Proteome of the rat pituitary neurointermediate lobe under normal hydration (rows 1–408 of 7755)

The neurointermediate lobe of the pituitary combines the posterior pituitary and the intermediate lobe. The posterior pituitary holds the axon terminals of hypothalamic magnocellular neurones, which release vasopressin and oxytocin into the blood. The intermediate lobe holds melanotroph cells that make pro-opiomelanocortin. These samples come from adult male rats with free access to water and serve as the unstimulated baseline for a water-deprivation study.

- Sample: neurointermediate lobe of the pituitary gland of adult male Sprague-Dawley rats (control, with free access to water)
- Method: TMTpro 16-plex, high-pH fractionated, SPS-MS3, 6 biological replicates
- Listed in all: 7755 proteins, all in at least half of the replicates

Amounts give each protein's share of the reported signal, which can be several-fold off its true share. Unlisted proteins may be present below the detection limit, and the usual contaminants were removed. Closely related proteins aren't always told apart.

| gene | protein | abundance (ppm) |
| --- | --- | --- |
| Pomc | Adrenocorticotropic hormone | 5300 |
| Dync1h1 | Cytoplasmic dynein 1 heavy chain 1 | 4100 |
| Ahnak | AHNAK nucleoprotein | 3700 |
| Actb | Actin, cytoplasmic 1 | 3400 |
| Sptan1 | Spectrin alpha chain, non-erythrocytic 1 | 3300 |
| Tubb4b | Tubulin beta chain | 3100 |
| Tuba1a | Tubulin alpha-1A chain | 3000 |
| Hspa8 | Heat shock cognate 71 kDa protein | 2700 |
| Sptbn1 | Spectrin beta chain | 2500 |
| Plec | Plectin | 2500 |
| Cltc | Clathrin heavy chain | 2400 |
| Avp | Vasopressin-neurophysin 2-copeptin | 2300 |
| Syne1 | Nesprin 1 long isoform | 2200 |
| Oxt | Oxytocin-neurophysin 1 | 2200 |
| LOC100911597 | Myosin, heavy polypeptide 9, non-muscle | 2000 |
| Macf1 | Microtubule-actin cross-linking factor 1 | 2000 |
| RGD1565368 | Glyceraldehyde-3-phosphate dehydrogenase | 1900 |
| Map1b | Microtubule-associated protein 1B | 1800 |
| Tln1 | RCG55135, isoform CRA_b | 1800 |
| Ank2 | Ankyrin 2 | 1800 |
| Pgk1 | Phosphoglycerate kinase 1 | 1700 |
| Cpe | Carboxypeptidase E | 1700 |
| Hsp90ab1 | Heat shock protein HSP 90-beta | 1700 |
| Scg2 | Secretogranin-2 | 1600 |
| Pkm | Pyruvate kinase PKM | 1600 |
| Chgb | Secretogranin-1 | 1600 |
| Eno1 | 2-phospho-D-glycerate hydro-lyase | 1500 |
| Hspa5 | Endoplasmic reticulum chaperone BiP | 1500 |
| Hspa4 | Heat shock 70 kDa protein 4 | 1400 |
| Gdi1 | Rab GDP dissociation inhibitor alpha | 1400 |
| Hist1h2bc | Histone H2B | 1400 |
| Atp5f1b | ATP synthase F(1) complex catalytic subunit beta, mitochondrial | 1400 |
| Dst | Dystonin | 1400 |
| Flna | Filamin A | 1400 |
| Flnb | Filamin B | 1400 |
| Vat1 | Synaptic vesicle membrane protein VAT-1 homolog | 1300 |
| Myo5a | Unconventional myosin-Va | 1300 |
| Eef1a1 | Elongation factor 1-alpha 1 | 1300 |
| Map2 | Microtubule-associated protein | 1300 |
| Dpysl2 | Dihydropyrimidinase-related protein 2 | 1300 |
| Map1a | Microtubule-associated protein 1A | 1300 |
| Ywhae | 14-3-3 protein epsilon | 1200 |
| Myh10 | Myosin, heavy polypeptide 10, non-muscle, isoform CRA_b | 1200 |
| Ap2b1 | AP complex subunit beta | 1200 |
| Ckb | Creatine kinase B-type | 1200 |
| Atp1a2 | Sodium/potassium-transporting ATPase subunit alpha-2 | 1200 |
| Atp5f1a | ATP synthase F(1) complex subunit alpha, mitochondrial | 1200 |
| Tf | Signal recognition particle receptor subunit beta | 1200 |
| Vat1l | Vesicle amine transport 1-like | 1200 |
| H4c2 | Histone H4 | 1200 |
| Map4 | Microtubule-associated protein | 1200 |
| C3 | C3-beta-c | 1100 |
| Anxa6 | Annexin | 1100 |
| Pdia3 | Protein disulfide-isomerase | 1100 |
| Golgb1 | Rat GCP360 | 1100 |
| Vcp | Transitional endoplasmic reticulum ATPase | 1100 |
| Fasn | Fatty acid synthase | 1100 |
| Akap12 | A-kinase anchor protein 12 | 1100 |
| Actn4 | Alpha-actinin-4 | 1100 |
| Map6 | Microtubule-associated protein 6 | 1100 |
| Rrbp1 | Ribosome-binding protein 1 | 1100 |
| Iqgap1 | IQ motif containing GTPase activating protein 1 (Predicted), isoform CRA_b | 1100 |
| Ppia | Peptidyl-prolyl cis-trans isomerase A | 1100 |
| Vim | Vimentin | 1100 |
| Stxbp1 | Syntaxin-binding protein 1 | 1100 |
| Syn2 | Synapsin-2 | 1100 |
| Numa1 | Nuclear mitotic apparatus protein 1 | 1000 |
| Ptprn2 | Receptor-type tyrosine-protein phosphatase N2 | 1000 |
| Hadha | Trifunctional enzyme subunit alpha, mitochondrial | 1000 |
| Stip1 | Stress-induced-phosphoprotein 1 | 1000 |
| Tln2 | Talin 2 | 990 |
| Uba52 | 60S ribosomal protein L40 | 990 |
| Vps13c | Vacuolar protein sorting 13 homolog C | 970 |
| Vcl | Vinculin | 970 |
| A1m | Alpha-1-macroglobulin | 970 |
| Aco2 | Aconitate hydratase, mitochondrial | 960 |
| Hspd1 | 60 kDa heat shock protein, mitochondrial | 960 |
| Prpf8 | Pre-mRNA processing factor 8, isoform CRA_a | 950 |
| Hsp90b1 | Endoplasmin | 950 |
| Nos1 | Constitutive NOS | 940 |
| Lama2 | Laminin subunit alpha 2 | 930 |
| Psap | Prosaposin | 930 |
| H1-4 | Histone H1.4 | 930 |
| Sptb | Spectrin beta chain | 920 |
| Hnrnpu | Heterogeneous nuclear ribonucleoprotein U | 910 |
| Scg3 | Secretogranin III | 910 |
| Eprs | Glutamyl-tRNA synthetase | 900 |
| Dmxl2 | Dmx-like 2 | 900 |
| Usp9x | Ubiquitinyl hydrolase 1 | 900 |
| Syn1 | Synapsin-1 | 900 |
| Hk1 | Hexokinase-1 | 890 |
| Eef2 | Elongation factor 2 | 880 |
| Nf1 | Neurofibromin | 880 |
| Cand1 | Cullin-associated NEDD8-dissociated protein 1 | 880 |
| Ubr4 | E3 ubiquitin-protein ligase UBR4 | 880 |
| Gsta3 | Glutathione S-transferase | 870 |
| Ncam1 | Neural cell adhesion molecule 1 | 870 |
| Ktn1 | Kinectin 1 | 860 |
| Msn | Moesin | 860 |
| Myh14 | Myosin heavy chain 14 | 850 |
| Gcn1l1 | GCN1 activator of EIF2AK4 | 850 |
| Gpi | Glucose-6-phosphate isomerase | 850 |
| Clu | Clusterin | 840 |
| Myh11 | Myosin-11 | 840 |
| Calr | Calreticulin | 830 |
| Pfkm | ATP-dependent 6-phosphofructokinase | 830 |
| Hsph1 | Heat shock protein 105 kDa | 830 |
| Hspa9 | Stress-70 protein, mitochondrial | 820 |
| Atp1a3 | Sodium/potassium-transporting ATPase subunit alpha-3 | 820 |
| Copa | Coatomer subunit alpha | 820 |
| Ldha | L-lactate dehydrogenase A chain | 820 |
| Hsp90aa1 | Heat shock protein HSP 90-alpha | 820 |
| Pam | Peptidylglycine alpha-amidating monooxygenase | 820 |
| Tpr | Nucleoprotein TPR | 810 |
| Pygb | Glycogen phosphorylase, brain form | 810 |
| Ckap5 | Cytoskeleton-associated protein 5 | 810 |
| Ap2a1 | AP-2 complex subunit alpha | 810 |
| Acly | ATP-citrate synthase | 810 |
| Immt | MICOS complex subunit MIC60 | 800 |
| Idh2 | Isocitrate dehydrogenase [NADP], mitochondrial | 800 |
| Fbn1 | Fibrillin 1 | 800 |
| Mdh2 | Malate dehydrogenase, mitochondrial | 800 |
| Canx | Calnexin | 800 |
| Utrn | Rattus norvegicus utrophin | 800 |
| Kif5b | Kinesin-1 heavy chain | 790 |
| P4hb | Protein disulfide-isomerase | 780 |
| Lrpprc | Leucine-rich PPR motif-containing protein, mitochondrial | 780 |
| Tpi1 | Triosephosphate isomerase | 780 |
| Tkt | Transketolase | 780 |
| Pdia4 | Protein disulfide-isomerase A4 | 770 |
| Serpina1 | Alpha-1-antiproteinase | 770 |
| Snrnp200 | U5 small nuclear ribonucleoprotein 200 kDa helicase | 770 |
| Cadps | Calcium-dependent secretion activator 1 | 760 |
| Aldoa | Fructose-bisphosphate aldolase A | 760 |
| Pgam1 | Phosphoglycerate mutase 1 | 750 |
| Atp6v0a1 | V-type proton ATPase 116 kDa subunit a 1 | 750 |
| Glg1 | Golgi apparatus protein 1 | 740 |
| Hspg2 | Heparan sulfate proteoglycan 2 | 740 |
| Atp1a1 | Sodium/potassium-transporting ATPase subunit alpha-1 | 740 |
| Lrp1 | Prolow-density lipoprotein receptor-related protein 1 | 730 |
| Lmna | Lamin A, isoform CRA_b | 730 |
| Mdh1 | Malate dehydrogenase, cytoplasmic | 720 |
| Abca8a | ATP-binding cassette, subfamily A (ABC1), member 8a | 720 |
| Uggt1 | UDP-glucose:glycoprotein glucosyltransferase 1 | 720 |
| Pclo | Protein piccolo | 720 |
| Uba1 | Ubiquitin-like modifier-activating enzyme 1 | 710 |
| Eea1 | Early endosome antigen 1 | 710 |
| Npepps | Aminopeptidase | 710 |
| Synj1 | Synaptojanin-1 | 700 |
| Cfl1 | Cofilin-1 | 700 |
| LOC497674 | Microtubule-associated protein | 700 |
| Vdac1 | Non-selective voltage-gated ion channel VDAC1 | 700 |
| Dctn1 | Dynactin subunit 1 | 690 |
| Atp8a1 | Phospholipid-transporting ATPase | 690 |
| Ecpas | Ecm29 proteasome adaptor and scaffold | 690 |
| Nnt | Proton-translocating NAD(P)(+) transhydrogenase | 690 |
| Ranbp2 | RAN-binding protein 2 | 690 |
| Anxa5 | Annexin A5 | 680 |
| Ap3d1 | AP-3 complex subunit delta | 680 |
| Sod1 | Superoxide dismutase | 680 |
| Golga4 | Golgin subfamily A member 4 | 670 |
| Cct5 | T-complex protein 1 subunit epsilon | 670 |
| Eno2 | Gamma-enolase | 670 |
| Copb1 | Coatomer subunit beta | 670 |
| Tcp1 | T-complex protein 1 subunit alpha | 670 |
| Mthfd1 | C-1-tetrahydrofolate synthase, cytoplasmic | 670 |
| Plcb4 | 1-phosphatidylinositol 4,5-bisphosphate phosphodiesterase | 670 |
| Cct8 | CCT-theta | 670 |
| Septin11 | Septin-11 | 660 |
| Ogdh | 2-oxoglutarate dehydrogenase complex component E1 | 660 |
| Scp2 | Sterol carrier protein 2 | 660 |
| H2ac25 | Histone H2A type 3 | 660 |
| Ctnna1 | Catenin (Cadherin associated protein), alpha 1 | 660 |
| Dnm1l | Dynamin-1-like protein | 660 |
| Aldh6a1 | Aldehyde dehydrogenase family 6, subfamily A1, isoform CRA_b | 650 |
| Slc25a4 | ADP/ATP translocase | 650 |
| RGD1309903 | ARFGEF family member 3 | 650 |
| Hspa4l | Heat shock 70 kDa protein 4L | 650 |
| Plxnc1 | Plexin C1 | 650 |
| Ap3b2 | AP-3 complex subunit beta | 640 |
| Ncl | Nucleolin | 640 |
| Ndufs1 | NADH-ubiquinone oxidoreductase 75 kDa subunit, mitochondrial | 640 |
| Cct4 | T-complex protein 1 subunit delta | 630 |
| Lamc1 | Laminin subunit gamma 1 | 630 |
| Eif3a | Eukaryotic translation initiation factor 3 subunit A | 630 |
| Wdr1 | WD repeat-containing protein 1 | 630 |
| Huwe1 | HECT-type E3 ubiquitin transferase | 630 |
| Opa1 | Dynamin-like GTPase OPA1, mitochondrial | 620 |
| Hnrnpm | Heterogeneous nuclear ribonucleoprotein M | 620 |
| Sec31a | Protein transport protein Sec31A | 620 |
| Nucb1 | Nucleobindin-1 | 620 |
| Calm3 | Calmodulin-3 | 620 |
| Akr1a1 | Aldo-keto reductase family 1 member A1 | 610 |
| Nsf | Vesicle-fusing ATPase | 610 |
| Nid1 | Nidogen-1 | 610 |
| Bsn | Protein bassoon | 610 |
| Hyou1 | Hyou1 protein | 610 |
| Sphkap | A-kinase anchor protein SPHKAP | 610 |
| Ap2m1 | AP-2 complex subunit mu | 610 |
| Dock7 | Dedicator of cytokinesis 7 | 610 |
| Ctsd | Cathepsin D | 610 |
| Akap9 | A-kinase-anchoring protein 9 | 600 |
| Cct3 | T-complex protein 1 subunit gamma | 600 |
| Ywhaz | 14-3-3 protein zeta/delta | 600 |
| Cct2 | T-complex protein 1 subunit beta | 600 |
| Trim28 | Transcription intermediary factor 1-beta | 590 |
| Serpinb6 | Serine (Or cysteine) peptidase inhibitor, clade B, member 6a | 590 |
| Gh1 | Growth hormone | 590 |
| Top2b | DNA topoisomerase 2 | 590 |
| Dnm1 | Dynamin-1 | 590 |
| Chga | Chromogranin A | 590 |
| Ahcy | Adenosylhomocysteinase | 580 |
| Atp6v1a | H(+)-transporting two-sector ATPase | 570 |
| Clip2 | CAP-Gly domain-containing linker protein 2 | 570 |
| Atp2a2 | Sarcoplasmic/endoplasmic reticulum calcium ATPase 2 | 570 |
| Plxnb2 | Plexin B2 | 570 |
| Copb2 | Coatomer subunit beta' | 570 |
| Smc1a | Structural maintenance of chromosomes protein | 560 |
| Arcn1 | Coatomer subunit delta | 560 |
| Pfkp | ATP-dependent 6-phosphofructokinase | 560 |
| Nucb2 | Nucleobindin-2 | 560 |
| Alcam | CD166 antigen | 560 |
| Caskin1 | Caskin-1 | 560 |
| Akr1b1 | Aldo-keto reductase family 1 member B1 | 560 |
| Ppp2r1a | Protein phosphatase 2 (Formerly 2A), regulatory subunit A (PR 65), alpha isoform, isoform CRA_a | 560 |
| Ppid | Peptidyl-prolyl cis-trans isomerase D | 560 |
| Eps15l1 | Epidermal growth factor receptor pathway substrate 15-like 1 | 560 |
| Pebp1 | Phosphatidylethanolamine-binding protein 1 | 560 |
| Aldh1a1 | Aldehyde dehydrogenase 1A1 | 560 |
| Hdlbp | High density lipoprotein binding protein (Vigilin) | 550 |
| Tubb5 | Tubulin beta-5 chain | 550 |
| Ddb1 | DNA damage-binding protein 1 | 550 |
| Uba6 | E1 ubiquitin-activating enzyme | 550 |
| Glud1 | Glutamate dehydrogenase 1, mitochondrial | 550 |
| Nckap1 | Nck-associated protein 1 | 550 |
| LOC497722 | Lamin-B1 | 550 |
| Snd1 | Staphylococcal nuclease domain-containing protein 1 | 550 |
| Hnrnpk | Heterogeneous nuclear ribonucleoprotein K | 540 |
| Mia3 | Uncharacterized protein | 540 |
| Actn1 | Alpha-actinin-1 | 540 |
| Ddx1 | ATP-dependent RNA helicase DDX1 | 540 |
| Lamb2 | Laminin subunit beta-2 | 540 |
| Gls | Glutaminase kidney isoform, mitochondrial | 540 |
| Cap1 | Adenylyl cyclase-associated protein 1 | 540 |
| Got2 | Aspartate aminotransferase, mitochondrial | 540 |
| Atp6v1b2 | V-type proton ATPase subunit B, brain isoform | 540 |
| Psmc3 | 26S proteasome regulatory subunit 6A | 540 |
| Ikbkap | Elongator complex protein 1 | 540 |
| Dsp | Desmoplakin | 540 |
| Clasp1 | Cytoplasmic linker-associated protein 1 | 540 |
| Cct7 | T-complex protein 1 subunit eta | 540 |
| Psmd1 | 26S proteasome non-ATPase regulatory subunit 1 | 540 |
| Cntn1 | Contactin-1 | 530 |
| Prdx1l1 | Peroxiredoxin-1 | 530 |
| Rtn4 | Reticulon-4 | 530 |
| Prdx6 | Peroxiredoxin-6 | 530 |
| Acaca | Acetyl-CoA carboxylase 1 | 530 |
| Gpd2 | Glycerol-3-phosphate dehydrogenase, mitochondrial | 530 |
| Taldo1 | Transaldolase | 530 |
| Golga3 | Golgin A3 | 530 |
| Hnrnpul2 | Heterogeneous nuclear ribonucleoprotein U-like 2 | 520 |
| Aldh2 | Aldehyde dehydrogenase, mitochondrial | 520 |
| Lta4h | Leukotriene A-4 hydrolase | 520 |
| Ptprn | Receptor-type tyrosine-protein phosphatase-like N | 520 |
| Sept7 | Septin | 520 |
| Psmd2 | 26S proteasome non-ATPase regulatory subunit 2 | 520 |
| Hnrnpd | Heterogeneous nuclear ribonucleoprotein D0 | 510 |
| Uso1 | General vesicular transport factor p115 | 510 |
| Lrba | LPS-responsive beige-like anchor protein | 510 |
| Ldhb | L-lactate dehydrogenase B chain | 510 |
| Mapk1 | Mitogen-activated protein kinase 1 | 510 |
| Rps10 | Small ribosomal subunit protein eS10 | 510 |
| Eif4g1 | Eukaryotic translation initiation factor 4 gamma, 1 | 510 |
| Chd4 | DNA helicase | 510 |
| Aco1 | Citrate hydro-lyase | 510 |
| Wdr7 | WD repeat-containing protein 7 | 510 |
| Krt18 | Keratin, type I cytoskeletal 18 | 510 |
| Myo1b | Unconventional myosin-Ib | 510 |
| Tns1 | Tensin 1 | 510 |
| Pfn1 | Profilin-1 | 500 |
| Atp2b1 | Plasma membrane calcium-transporting ATPase 1 | 500 |
| Syne2 | Nesprin 2 long isoform | 500 |
| Ywhag | 14-3-3 protein gamma | 500 |
| Psme1 | Proteasome (Prosome, macropain) activator subunit 1 | 500 |
| Tubb3 | Tubulin beta-3 chain | 500 |
| Pgd | 6-phosphogluconate dehydrogenase, decarboxylating | 500 |
| Copg1 | Coatomer subunit gamma-1 | 500 |
| Eef1g | Elongation factor 1-gamma | 500 |
| Vps35 | Vacuolar protein sorting-associated protein 35 | 490 |
| Rps4x | 40S ribosomal protein S4 | 490 |
| Pdcd6ip | Programmed cell death 6-interacting protein | 490 |
| Spta1 | Spectrin, alpha, erythrocytic 1 | 490 |
| Vars1 | Valine--tRNA ligase | 490 |
| Epb41l3 | Erythrocyte membrane protein band 4.1-like 3 | 490 |
| Cct6a | Chaperonin containing Tcp1, subunit 6A (Zeta 1) | 490 |
| Pfas | Formylglycinamide ribonucleotide amidotransferase | 490 |
| Psmc2 | 26S proteasome AAA-ATPase subunit RPT1 | 490 |
| Hnrnpl | Heterogeneous nuclear ribonucleoprotein L | 490 |
| Letm1 | Mitochondrial proton/calcium exchanger protein | 490 |
| Cul5 | Cullin-5 | 490 |
| Ttc37 | Tetratricopeptide repeat domain 37 | 490 |
| Iars2 | Isoleucyl-tRNA synthetase | 490 |
| Crmp1 | Dihydropyrimidinase-related protein 1 | 490 |
| Sucla2 | Succinate-CoA ligase subunit beta | 490 |
| Cyfip1 | Cytoplasmic FMR1-interacting protein | 490 |
| Arf5 | ADP-ribosylation factor 5 | 490 |
| Ctnnd1 | Catenin (Cadherin associated protein), delta 1 (Predicted), isoform CRA_a | 490 |
| Actr3 | Actin-like protein 3 | 490 |
| Ap2a2 | AP-2 complex subunit alpha-2 | 480 |
| Rpn1 | Dolichyl-diphosphooligosaccharide--protein glycosyltransferase subunit 1 | 480 |
| Scn7a | Sodium channel protein type 7 subunit alpha | 480 |
| Cndp2 | Cytosolic non-specific dipeptidase | 480 |
| Tp53bp1 | Tumor protein p53-binding protein 1 | 480 |
| Smc3 | Structural maintenance of chromosomes protein | 480 |
| Arfgef1 | Brefeldin A-inhibited guanine nucleotide-exchange protein 1 | 480 |
| Vdac3 | Voltage-dependent anion-selective channel protein 3 | 480 |
| Serpina3k | Serine protease inhibitor A3K | 480 |
| Pcbp2 | Poly(rC)-binding protein 2 | 480 |
| Myo6 | Unconventional myosin-6 | 480 |
| Plxna4a | Plexin A4 | 480 |
| Rpl4 | 60S ribosomal protein L4 | 480 |
| Epb4.1l2 | Erythrocyte membrane protein band 4.1-like 2 | 480 |
| Idh1 | Isocitrate dehydrogenase [NADP] cytoplasmic | 480 |
| Rock2 | Rho-associated protein kinase | 470 |
| Ipo5 | Importin 5 | 470 |
| Sdha | Succinate dehydrogenase [ubiquinone] flavoprotein subunit, mitochondrial | 470 |
| Lonp1 | Lon protease homolog, mitochondrial | 470 |
| Epb41l1 | Band 4.1-like protein 1 | 470 |
| Atp5pb | ATP synthase peripheral stalk subunit b, mitochondrial | 470 |
| Atic | Bifunctional purine biosynthesis protein ATIC | 470 |
| Gdi2 | Rab GDP dissociation inhibitor beta | 470 |
| Gripap1 | GRIP1-associated protein 1 | 470 |
| Uchl1 | Ubiquitin carboxyl-terminal hydrolase isozyme L1 | 470 |
| Etfdh | Electron transfer flavoprotein-ubiquinone oxidoreductase | 470 |
| Rars1 | Arginine--tRNA ligase, cytoplasmic | 470 |
| Yars | Tyrosine--tRNA ligase | 470 |
| Aars1 | Alanine--tRNA ligase, cytoplasmic | 470 |
| Hnrnpa2b1 | Heterogeneous nuclear ribonucleoproteins A2/B1 | 470 |
| Calb1 | Calbindin | 460 |
| Lama1 | Laminin subunit alpha 1 | 460 |
| C4a | C4a anaphylatoxin | 460 |
| Stxbp5 | Syntaxin-binding protein 5 | 460 |
| Cse1l | Chromosome segregation 1-like protein | 460 |
| Krt8 | Keratin, type II cytoskeletal 8 | 460 |
| Acat1 | Acetyl-CoA acetyltransferase, mitochondrial | 460 |
| Maob | Amine oxidase [flavin-containing] B | 460 |
| Slc25a3 | Phosphate carrier protein, mitochondrial | 460 |
| Sf3b1 | Splicing factor 3b, subunit 1 | 460 |
| Vps13a | Vacuolar protein sorting 13 homolog A | 450 |
| Mtor | Serine/threonine-protein kinase mTOR | 450 |
| Cacna2d1 | Voltage-dependent calcium channel subunit alpha-2/delta-1 | 450 |
| Dync2h1 | Cytoplasmic dynein 2 heavy chain 1 | 450 |
| Hnrnpr | Heterogeneous nuclear ribonucleoprotein R | 450 |
| Atp5f1c | ATP synthase F(1) complex subunit gamma, mitochondrial | 450 |
| LOC497723 | Solute carrier family 12 member 2 | 450 |
| Pc | Pyruvate carboxylase | 450 |
| Hspa12a | Heat shock 70kDa protein 12A (Predicted), isoform CRA_a | 440 |
| Pitpna | Phosphatidylinositol transfer protein alpha isoform | 440 |
| Prelp | Prolargin | 440 |
| Cp | Ceruloplasmin | 440 |
| Aifm1 | Apoptosis-inducing factor 1, mitochondrial | 440 |
| Eif4g2 | Eukaryotic translation initiation factor 4, gamma 2 | 440 |
| Prkca | Protein kinase C | 440 |
| Pgm1 | Pgm1 protein | 440 |
| Oxr1 | Oxidation resistance protein 1 | 440 |
| Park7 | Parkinson disease protein 7 homolog | 440 |
| Syt1 | Synaptotagmin-1 | 440 |
| Atp1b1 | Sodium/potassium-transporting ATPase subunit beta-1 | 440 |
| Pcsk1 | Neuroendocrine convertase 1 | 440 |
| Sytl4 | Synaptotagmin-like 4, isoform CRA_a | 440 |
| Atp6v1e1 | ATPase, H+ transporting, V1 subunit E isoform 1, isoform CRA_a | 440 |
| Gstm2 | Glutathione S-transferase Mu 2 | 440 |
| Dstn | Destrin | 440 |
| Tppp3 | Tubulin polymerization-promoting protein family member 3 | 430 |
| Kpnb1 | Importin subunit beta-1 | 430 |
| Ube2n | Ubiquitin-conjugating enzyme E2 N | 430 |
| Psip1 | PC4 and SFRS1 interacting protein 1 | 430 |
| Nudc | Nuclear migration protein nudC | 430 |
| Maoa | Amine oxidase | 430 |
| Xpo1 | Exportin-1 | 430 |
| Rab7a | Ras-related protein Rab-7a | 430 |
| Dhx9 | DEAH box protein 9 | 430 |
| Mvp | Major vault protein | 430 |
| Anxa2 | Annexin A2 | 430 |
| Usp5 | Ubiquitin carboxyl-terminal hydrolase | 430 |
| Ddx39b | Spliceosome RNA helicase Ddx39b | 430 |
| Pds5b | Sister chromatid cohesion protein PDS5 homolog B | 430 |
| Nme2 | Nucleoside diphosphate kinase B | 430 |
| Hpx | Hemopexin | 430 |
| Pfkl | ATP-dependent 6-phosphofructokinase, liver type | 430 |
| Gnas | Guanine nucleotide-binding protein G(s) subunit alpha isoforms XLas | 430 |
| Ehd1 | EH domain-containing protein 1 | 430 |
| Fstl4 | Follistatin-like 4 | 430 |
| Plg | Plasminogen | 430 |
| Gsn | Gelsolin | 430 |
| Lama5 | Laminin subunit alpha 5 | 430 |
| Cnot1 | CCR4-NOT transcription complex, subunit 1 | 430 |
| Psmd3 | Proteasome (Prosome, macropain) 26S subunit, non-ATPase, 3 | 430 |
| Cad | Aspartate carbamoyltransferase | 420 |
| Ipo4 | Importin 4 | 420 |
| Itsn1 | Intersectin-1 | 420 |
| Ttll12 | Tubulin tyrosine ligase-like 12 | 420 |
| Hprt1 | Hypoxanthine-guanine phosphoribosyltransferase | 420 |
| Pnp | Purine nucleoside phosphorylase | 420 |
| Klc1 | Kinesin light chain 1 | 420 |
| Rnpep | Aminopeptidase B | 420 |
| Dhx15 | RNA helicase | 420 |
| Eif5b | Eukaryotic translation initiation factor 5B | 420 |

Pro-opiomelanocortin leads the list, reflecting the intermediate lobe melanotrophs included in the dissection. The vasopressin and oxytocin precursors sit near the top with carboxypeptidase E, secretogranin-1 and secretogranin-2, matching the neurosecretory granules of the posterior pituitary terminals. Very large cytoskeletal proteins such as dynein heavy chain, AHNAK, plectin and nesprin-1 may rank higher than their molar amounts because they yield many peptides. Values are each protein's share of the total intensity in the sample, not absolute amounts.